# Proteins of cultured bovine peripheral blood mononuclear cells from cows of an immune deviant phenotype [1-375 of 1879]

Mononuclear cells were isolated from the blood of cows whose colostral alloantibodies, raised after PregSure BVD vaccination, caused bovine neonatal pancytopenia in their calves. Such cows belong to an immune deviant phenotype whose lymphocytes proliferate unusually strongly after polyclonal stimulation. The cells were kept unstimulated in serum-containing medium for 48 h and then fractionated into cytosol, nucleus and a biotin-labelled surface pull-down, with the fraction measurements summed per protein.

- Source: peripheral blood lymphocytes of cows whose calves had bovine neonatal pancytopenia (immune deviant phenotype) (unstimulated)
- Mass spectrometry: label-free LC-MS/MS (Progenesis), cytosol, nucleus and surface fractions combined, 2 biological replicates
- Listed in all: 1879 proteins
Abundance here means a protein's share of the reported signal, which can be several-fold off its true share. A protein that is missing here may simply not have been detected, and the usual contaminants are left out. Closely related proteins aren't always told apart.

- H4_BOVIN Histone H4: 9.3%
- H3-3A Histone H3.3: 3.3%
- ACTG_BOVIN UniProtKB/Swiss-Prot: 2.1%
- PTPRC HGNC Symbol: 1.9%
- E1BIL5_BOVIN: 1.6%
- A5D984_BOVIN: 1.5%
- GAPDH Glyceraldehyde-3-phosphate dehydrogenase: 1.5%
- MYH9 HGNC Symbol: 1.3%
- LCP1 EntrezGene: 1.2%
- VIM/INA Vimentin: 1.2%
- ANXA6_BOVIN UniProtKB/Swiss-Prot: 1%
- F1MB08_BOVIN: 0.96%
- A6QLB3_BOVIN: 0.87%
- ANXA2 Annexin A2: 0.85%
- TLN1 HGNC Symbol: 0.84%
- ATPB_BOVIN UniProtKB/Swiss-Prot: 0.77%
- F1N650_BOVIN: 0.74%
- PFN1 Profilin-1: 0.69%
- IQGAP1 HGNC Symbol: 0.65%
- Q1RMI4_BOVIN: 0.65%
- F1MLB8_BOVIN: 0.64%
- SAMHD1 Deoxynucleoside triphosphate triphosphohydrolase SAMHD1: 0.63%
- F1MMU4_BOVIN: 0.57%
- Q9TUQ0_BOVIN: 0.56%
- TBA1B_BOVIN Tubulin alpha-1B chain: 0.56%
- Q95LH5_BOVIN: 0.56%
- HSP7C_BOVIN UniProtKB/Swiss-Prot: 0.55%
- MSN Moesin: 0.55%
- COR1A_BOVIN UniProtKB/Swiss-Prot: 0.52%
- A5D7E8_BOVIN: 0.51%
- Q2HJ65_BOVIN: 0.51%
- EEF2 Elongation factor 2: 0.49%
- PGK1 Phosphoglycerate kinase 1: 0.48%
- HS90A_BOVIN UniProtKB/Swiss-Prot: 0.44%
- ACTR2 Actin-related protein 2: 0.41%
- F1N453_BOVIN: 0.41%
- ACTN4_BOVIN UniProtKB/Swiss-Prot: 0.4%
- ITB2_BOVIN UniProtKB/Swiss-Prot: 0.4%
- ARP3_BOVIN UniProtKB/Swiss-Prot: 0.39%
- CFL1/CFL2 Cofilin-1: 0.38%
- F1MTN1_BOVIN: 0.37%
- APEX1 EntrezGene: 0.37%
- UBA1_BOVIN UniProtKB/Swiss-Prot: 0.36%
- F13A_BOVIN UniProtKB/Swiss-Prot: 0.36%
- ITGAL Integrin alpha-L: 0.35%
- CAP1_BOVIN UniProtKB/Swiss-Prot: 0.35%
- VAMP3_BOVIN UniProtKB/Swiss-Prot: 0.35%
- EZR Ezrin: 0.34%
- E1BCJ4_BOVIN: 0.33%
- Q3ZCI4_BOVIN: 0.32%
- LDHA_BOVIN UniProtKB/Swiss-Prot: 0.32%
- AHCY Adenosylhomocysteinase: 0.31%
- YWHAZ 14-3-3 protein zeta/delta: 0.31%
- ARC1B_BOVIN UniProtKB/Swiss-Prot: 0.31%
- A7Z014_BOVIN: 0.31%
- WDR1 EntrezGene: 0.3%
- A6QNZ7_BOVIN: 0.3%
- LDHB L-lactate dehydrogenase B chain: 0.28%
- DHX9 EntrezGene: 0.28%
- Q9N1C2_BOVIN: 0.27%
- RS3_BOVIN UniProtKB/Swiss-Prot: 0.26%
- EEF1A2 Elongation factor 1-alpha 2: 0.26%
- F1MUZ9_BOVIN: 0.26%
- ALDH2 Aldehyde dehydrogenase, mitochondrial: 0.25%
- WARS1 Tryptophan--tRNA ligase, cytoplasmic: 0.24%
- A2VDN7_BOVIN: 0.24%
- CLTC EntrezGene: 0.24%
- ARPC4 Actin-related protein 2/3 complex subunit 4: 0.24%
- ARPC2 Actin-related protein 2/3 complex subunit 2: 0.22%
- H2AZ2 Histone H2A.V: 0.21%
- Q0VD03_BOVIN: 0.21%
- ACTN1 Alpha-actinin-1: 0.2%
- A6QLL8_BOVIN: 0.2%
- TUBB5 Tubulin beta-5 chain: 0.2%
- GSN EntrezGene: 0.2%
- PHGDH EntrezGene: 0.2%
- GDIB_BOVIN UniProtKB/Swiss-Prot: 0.2%
- SPTBN1 HGNC Symbol: 0.19%
- Q2KHZ6_BOVIN: 0.19%
- HSPA5 Endoplasmic reticulum chaperone BiP: 0.19%
- HMHA1 HGNC Symbol: 0.19%
- SPTAN1 EntrezGene: 0.18%
- PUR9_BOVIN UniProtKB/Swiss-Prot: 0.18%
- Q08DW0_BOVIN: 0.18%
- A7Z066_BOVIN: 0.18%
- CLIC1 Chloride intracellular channel protein 1: 0.17%
- F1MJQ1_BOVIN: 0.17%
- F1MMR6_BOVIN: 0.17%
- VCP EntrezGene: 0.17%
- ITGAM EntrezGene: 0.17%
- A0JN43_BOVIN: 0.17%
- PLEC HGNC Symbol: 0.17%
- SND1 Staphylococcal nuclease domain-containing protein 1: 0.17%
- RL18_BOVIN UniProtKB/Swiss-Prot: 0.16%
- F1MD19_BOVIN: 0.16%
- PRDX1 Peroxiredoxin-1: 0.16%
- ENSBTAP00000003261: 0.16%
- A7YW37_BOVIN: 0.15%
- F1MNP5_BOVIN: 0.15%
- HSP90B1 Endoplasmin: 0.15%
- HNRNPA2B1 Heterogeneous nuclear ribonucleoproteins A2/B1: 0.15%
- RL4_BOVIN UniProtKB/Swiss-Prot: 0.15%
- A3KMV6_BOVIN: 0.15%
- HNRNPL HGNC Symbol: 0.15%
- H2B1_BOVIN UniProtKB/Swiss-Prot: 0.15%
- Q1JPA2_BOVIN: 0.15%
- SNRNP200 HGNC Symbol: 0.15%
- GNAT3/GNAO1 Guanine nucleotide-binding protein G(t) subunit alpha-3: 0.14%
- F1MDN4_BOVIN: 0.14%
- PTBP1 Polypyrimidine tract-binding protein 1: 0.14%
- GBLP_BOVIN UniProtKB/Swiss-Prot: 0.14%
- NNT NAD(P) transhydrogenase, mitochondrial: 0.14%
- EFTUD2 EntrezGene: 0.14%
- Q2NL04_BOVIN: 0.13%
- A6QNJ8_BOVIN: 0.13%
- A3KN04_BOVIN: 0.13%
- CCT7 T-complex protein 1 subunit eta: 0.13%
- ITB1_BOVIN UniProtKB/Swiss-Prot: 0.13%
- S10AC_BOVIN UniProtKB/Swiss-Prot: 0.13%
- CD5_BOVIN UniProtKB/Swiss-Prot: 0.13%
- LAP3 Cytosol aminopeptidase: 0.13%
- HNRPK_BOVIN UniProtKB/Swiss-Prot: 0.13%
- URP2_BOVIN UniProtKB/Swiss-Prot: 0.13%
- ENSBTAP00000015297: 0.13%
- PGAM1 Phosphoglycerate mutase 1: 0.13%
- RL5_BOVIN UniProtKB/Swiss-Prot: 0.13%
- SF3B3 Splicing factor 3B subunit 3: 0.12%
- A6QNL0_BOVIN: 0.12%
- CTL2_BOVIN UniProtKB/Swiss-Prot: 0.12%
- ANXA11 EntrezGene: 0.12%
- A5D7J6_BOVIN: 0.12%
- Q2KJE7_BOVIN: 0.12%
- TCP1 EntrezGene: 0.12%
- A7YWH4_BOVIN: 0.12%
- RPL7A Large ribosomal subunit protein eL8: 0.12%
- MECP2 HGNC Symbol: 0.12%
- KCTD12 HGNC Symbol: 0.12%
- F1MTM8_BOVIN: 0.12%
- SARS1 Serine--tRNA ligase, cytoplasmic: 0.12%
- CAPZB F-actin-capping protein subunit beta: 0.12%
- RAC2 Ras-related C3 botulinum toxin substrate 2: 0.11%
- Q2TBV8_BOVIN: 0.11%
- PARP1 EntrezGene: 0.11%
- F1N0E5_BOVIN: 0.11%
- EIF3L_BOVIN UniProtKB/Swiss-Prot: 0.11%
- CCT2 T-complex protein 1 subunit beta: 0.11%
- F1MND1_BOVIN: 0.11%
- HSPA9 Stress-70 protein, mitochondrial: 0.11%
- ILF2 EntrezGene: 0.11%
- PPIB/PPIC Peptidyl-prolyl cis-trans isomerase B: 0.11%
- Q08DL0_BOVIN: 0.1%
- TARS1 Threonine--tRNA ligase 1, cytoplasmic: 0.1%
- HNRNPM HGNC Symbol: 0.1%
- RPSA Small ribosomal subunit protein uS2: 0.1%
- COX41_BOVIN UniProtKB/Swiss-Prot: 0.1%
- YWHAE/SFN 14-3-3 protein epsilon: 0.1%
- ARPC3 Actin-related protein 2/3 complex subunit 3: 0.099%
- F1MN93_BOVIN: 0.098%
- ENSBTAP00000028757: 0.098%
- Q2KJJ4_BOVIN: 0.098%
- NOP58 HGNC Symbol: 0.098%
- DX39B_BOVIN UniProtKB/Swiss-Prot: 0.097%
- SDS EntrezGene: 0.097%
- MVP EntrezGene: 0.097%
- A2VDL2_BOVIN: 0.096%
- CAPZA1 F-actin-capping protein subunit alpha-1: 0.096%
- PRDX6 Peroxiredoxin-6: 0.095%
- ACLY ATP-citrate synthase: 0.095%
- TCIRG1 HGNC Symbol: 0.095%
- NUMA1 HGNC Symbol: 0.095%
- Q58DR9_BOVIN: 0.095%
- UBA52 Ubiquitin-ribosomal protein eL40 fusion protein: 0.095%
- Q1RMI2_BOVIN: 0.094%
- A6QNL5_BOVIN: 0.094%
- A6QLX2_BOVIN: 0.094%
- ENSBTAP00000021529: 0.094%
- ARF1/ARF2/ARL4D ADP-ribosylation factor 1: 0.093%
- HNRNPF Heterogeneous nuclear ribonucleoprotein F: 0.093%
- A6QNW8_BOVIN: 0.093%
- MATR3 EntrezGene: 0.092%
- CNDP2_BOVIN UniProtKB/Swiss-Prot: 0.092%
- Q3ZBV6_BOVIN: 0.092%
- SYNCRIP HGNC Symbol: 0.091%
- HP1BP3 Heterochromatin protein 1-binding protein 3: 0.09%
- RL7_BOVIN UniProtKB/Swiss-Prot: 0.09%
- IDH2 Isocitrate dehydrogenase [NADP], mitochondrial: 0.09%
- VDAC2_BOVIN UniProtKB/Swiss-Prot: 0.09%
- ENSBTAP00000030521: 0.089%
- A7Z025_BOVIN: 0.089%
- CCT8 T-complex protein 1 subunit theta: 0.089%
- A5D973_BOVIN: 0.089%
- TPIS_BOVIN UniProtKB/Swiss-Prot: 0.088%
- ILF3 HGNC Symbol: 0.088%
- TBA4A_BOVIN UniProtKB/Swiss-Prot: 0.088%
- GDIR1_BOVIN UniProtKB/Swiss-Prot: 0.088%
- KPNB1 HGNC Symbol: 0.088%
- HMGB1 High mobility group protein B1: 0.087%
- F1N529_BOVIN: 0.087%
- ACON_BOVIN UniProtKB/Swiss-Prot: 0.087%
- CYRIB CYFIP-related Rac1 interactor B: 0.087%
- LY75 EntrezGene: 0.086%
- A6QPV1_BOVIN: 0.086%
- MDHC_BOVIN UniProtKB/Swiss-Prot: 0.085%
- A6QQP5_BOVIN: 0.085%
- CAND1 Cullin-associated NEDD8-dissociated protein 1: 0.085%
- VDAC1 Non-selective voltage-gated ion channel VDAC1: 0.084%
- Q2KJ42_BOVIN: 0.083%
- UGGT1 HGNC Symbol: 0.082%
- SEPT6_BOVIN UniProtKB/Swiss-Prot: 0.082%
- F1N5H8_BOVIN: 0.081%
- LNPEP HGNC Symbol: 0.081%
- RAN HGNC Symbol: 0.08%
- F1MC11_BOVIN: 0.08%
- A4FV23_BOVIN: 0.079%
- RS8_BOVIN UniProtKB/Swiss-Prot: 0.078%
- AHNAK HGNC Symbol: 0.078%
- A5D7D9_BOVIN: 0.078%
- RS2_BOVIN UniProtKB/Swiss-Prot: 0.077%
- A6QPZ6_BOVIN: 0.077%
- FMNL1 HGNC Symbol: 0.076%
- RHAG EntrezGene: 0.076%
- A7E307_BOVIN: 0.076%
- NOP56 EntrezGene: 0.076%
- GSTP1_BOVIN UniProtKB/Swiss-Prot: 0.076%
- EIF4A1 Eukaryotic initiation factor 4A-I: 0.075%
- RPS25 Small ribosomal subunit protein eS25: 0.074%
- ERAP2_BOVIN UniProtKB/Swiss-Prot: 0.074%
- RB11B_BOVIN UniProtKB/Swiss-Prot: 0.073%
- Q7M2S2_BOVIN: 0.072%
- A5PJQ1_BOVIN: 0.071%
- A6QQ11_BOVIN: 0.071%
- SUPT16H HGNC Symbol: 0.071%
- SEPTIN7 Septin-7: 0.07%
- PPA1 Inorganic pyrophosphatase: 0.07%
- CS Citrate synthase, mitochondrial: 0.07%
- NPM1 EntrezGene: 0.069%
- GDIA_BOVIN UniProtKB/Swiss-Prot: 0.068%
- UQCRC2 Cytochrome b-c1 complex subunit 2, mitochondrial: 0.068%
- HS71A_BOVIN UniProtKB/Swiss-Prot: 0.068%
- EIF4A3 Eukaryotic initiation factor 4A-III: 0.067%
- HCD2_BOVIN UniProtKB/Swiss-Prot: 0.067%
- A1L528_BOVIN: 0.067%
- Q95111_BOVIN: 0.067%
- S10A4_BOVIN UniProtKB/Swiss-Prot: 0.066%
- Q3ZBH5_BOVIN: 0.066%
- RPN2_BOVIN UniProtKB/Swiss-Prot: 0.065%
- RPS5 Small ribosomal subunit protein uS7: 0.065%
- F1MU48_BOVIN: 0.065%
- GDIR2_BOVIN UniProtKB/Swiss-Prot: 0.065%
- CCT3 T-complex protein 1 subunit gamma: 0.065%
- F1MEF6_BOVIN: 0.065%
- DDOST HGNC Symbol: 0.064%
- UQCRC1 EntrezGene: 0.064%
- CYB5R3 EntrezGene: 0.064%
- RPL3L Large ribosomal subunit protein uL3-like: 0.063%
- Q2HJ26_BOVIN: 0.063%
- RPL6 Large ribosomal subunit protein eL6: 0.062%
- CAN1_BOVIN UniProtKB/Swiss-Prot: 0.062%
- A6H6Y0_BOVIN: 0.062%
- A7Z065_BOVIN: 0.062%
- CFDP2 EntrezGene: 0.061%
- RL18A_BOVIN UniProtKB/Swiss-Prot: 0.061%
- PPIA Peptidyl-prolyl cis-trans isomerase A: 0.061%
- PCBP1_BOVIN UniProtKB/Swiss-Prot: 0.061%
- SFPQ HGNC Symbol: 0.061%
- SERPINA1 Alpha-1-antiproteinase: 0.06%
- ACADV_BOVIN UniProtKB/Swiss-Prot: 0.06%
- RPL30 Large ribosomal subunit protein eL30: 0.059%
- NP1L1_BOVIN UniProtKB/Swiss-Prot: 0.058%
- FLII HGNC Symbol: 0.058%
- K2C4_BOVIN UniProtKB/Swiss-Prot: 0.058%
- VDAC3_BOVIN UniProtKB/Swiss-Prot: 0.058%
- RL11_BOVIN UniProtKB/Swiss-Prot: 0.058%
- PLBD1 Phospholipase B-like 1: 0.057%
- Q24JZ8_BOVIN: 0.057%
- PYGL_BOVIN UniProtKB/Swiss-Prot: 0.057%
- PDXK Pyridoxal kinase: 0.057%
- RPS16 Small ribosomal subunit protein uS9: 0.056%
- Q58DU3_BOVIN: 0.056%
- ROA1_BOVIN UniProtKB/Swiss-Prot: 0.056%
- E1BDM8_BOVIN: 0.055%
- ENSBTAP00000001613: 0.055%
- STOM EntrezGene: 0.055%
- RPS13 Small ribosomal subunit protein uS15: 0.055%
- E1BFQ6_BOVIN: 0.054%
- RPL12 Large ribosomal subunit protein uL11: 0.053%
- ICAM2 HGNC Symbol: 0.053%
- F1MKH6_BOVIN: 0.053%
- F1MWD3_BOVIN: 0.053%
- TF EntrezGene: 0.053%
- DYNC1H1 HGNC Symbol: 0.053%
- RL14_BOVIN UniProtKB/Swiss-Prot: 0.053%
- Q3ZBX0_BOVIN: 0.052%
- AKR1A1 Aldo-keto reductase family 1 member A1: 0.052%
- F1MJI7_BOVIN: 0.052%
- Q58DR3_BOVIN: 0.052%
- TMED10 Transmembrane emp24 domain-containing protein 10: 0.052%
- IMMT EntrezGene: 0.051%
- A4IFD1_BOVIN: 0.051%
- FASN EntrezGene: 0.051%
- RPS9 Small ribosomal subunit protein uS4: 0.051%
- A6QLV1_BOVIN: 0.051%
- A7E3V1_BOVIN: 0.051%
- PNPH_BOVIN UniProtKB/Swiss-Prot: 0.05%
- XDH EntrezGene: 0.05%
- F1MBQ8_BOVIN: 0.05%
- PRP19_BOVIN UniProtKB/Swiss-Prot: 0.05%
- Q3SZ00_BOVIN: 0.049%
- Q3ZBG1_BOVIN: 0.048%
- F1MT51_BOVIN: 0.048%
- MYL6/MYL3 Myosin light polypeptide 6: 0.048%
- COPA EntrezGene: 0.048%
- RAP1B Ras-related protein Rap-1b: 0.048%
- F1N6U4_BOVIN: 0.048%
- A6H7J6_BOVIN: 0.048%
- PLAUR Urokinase plasminogen activator surface receptor: 0.048%
- SLC25A3 Solute carrier family 25 member 3: 0.047%
- Q2PQT6_BOVIN: 0.047%
- SODM_BOVIN UniProtKB/Swiss-Prot: 0.047%
- PHB2_BOVIN UniProtKB/Swiss-Prot: 0.047%
- PRDX2_BOVIN UniProtKB/Swiss-Prot: 0.047%
- CSK Tyrosine-protein kinase CSK: 0.047%
- PSME2 Proteasome activator complex subunit 2: 0.046%
- API5 EntrezGene: 0.046%
- GOT2 Aspartate aminotransferase, mitochondrial: 0.046%
- XPO1 HGNC Symbol: 0.045%
- DDX1_BOVIN UniProtKB/Swiss-Prot: 0.045%
- RS11_BOVIN UniProtKB/Swiss-Prot: 0.045%
- LTA4H Leukotriene A-4 hydrolase: 0.045%
- MYO1G HGNC Symbol: 0.045%
- HSPB1 Heat shock protein beta-1: 0.045%
- A5D7E6_BOVIN: 0.045%
- F1MMK2_BOVIN: 0.044%
- RS18_BOVIN UniProtKB/Swiss-Prot: 0.044%
- SMC1A_BOVIN UniProtKB/Swiss-Prot: 0.044%
- F1MQJ8_BOVIN: 0.044%
- Q5W5U3_BOVIN: 0.044%
- MYBBP1A HGNC Symbol: 0.044%
- CYBB NADPH oxidase 2: 0.044%
- ODO1_BOVIN UniProtKB/Swiss-Prot: 0.043%
- E1BIL2_BOVIN: 0.043%
- EIF3B Eukaryotic translation initiation factor 3 subunit B: 0.043%
- SNRPD1 Small nuclear ribonucleoprotein Sm D1: 0.043%
- ZAP70 HGNC Symbol: 0.043%
- A4FV12_BOVIN: 0.043%
- RNH1 EntrezGene: 0.043%
- CAPN2 Calpain-2 catalytic subunit: 0.042%
- EIF3A HGNC Symbol: 0.042%
- ENSBTAP00000019460: 0.042%
- RPS7 Small ribosomal subunit protein eS7: 0.042%
- TFRC HGNC Symbol: 0.042%
- Q5E970_BOVIN: 0.042%
- A7MBA2_BOVIN: 0.041%
- DDX3X HGNC Symbol: 0.041%
- F1MCF1_BOVIN: 0.041%
- SF3B1 HGNC Symbol: 0.041%
- KIAA1967 HGNC Symbol: 0.041%
- Q08DM3_BOVIN: 0.041%
- EPRS HGNC Symbol: 0.041%
- SSB Lupus La protein homolog: 0.041%
- SRSF2 Serine/arginine-rich splicing factor 2: 0.04%
- PFKP HGNC Symbol: 0.04%
- CORO7 EntrezGene: 0.04%
- F1N2T8_BOVIN: 0.04%
- C163A_BOVIN UniProtKB/Swiss-Prot: 0.039%
- RPL10L Large ribosomal subunit protein uL16-like: 0.039%
- ATP1A1 EntrezGene: 0.039%
- ARHGEF1 HGNC Symbol: 0.039%
- ENSBTAP00000022017: 0.039%
- ANK1 HGNC Symbol: 0.038%
- A7YWN9_BOVIN: 0.038%
- ATP5F1C ATP synthase F(1) complex subunit gamma, mitochondrial: 0.038%
- CYC1 Cytochrome c1, heme protein, mitochondrial: 0.038%
- IQGAP2 HGNC Symbol: 0.038%
- SERPINB1 Leukocyte elastase inhibitor: 0.038%

Core histones rank highest, followed by actin, the leukocyte marker PTPRC (CD45), GAPDH, non-muscle myosin MYH9, L-plastin and vimentin. The nucleotide hydrolase SAMHD1, which restricts retroviruses in myeloid cells and resting T cells, and coagulation factor XIII A (F13A), which is made by monocytes, are both well represented. Because a surface pull-down is included in the sum, membrane proteins may be over-represented compared with a whole-cell lysate.